== Neurospora crassa NCU09499 (Uncharacterized protein) ==

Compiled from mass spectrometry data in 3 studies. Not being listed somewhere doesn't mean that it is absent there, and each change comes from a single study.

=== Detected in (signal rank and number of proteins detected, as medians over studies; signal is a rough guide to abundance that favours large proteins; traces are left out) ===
  conidia — #1200 of 3600 (1 study)
  cultured cells — #1300 of 3200 (2 studies, 740 to 1800)
  mycelium — #1700 of 3600 (1 study)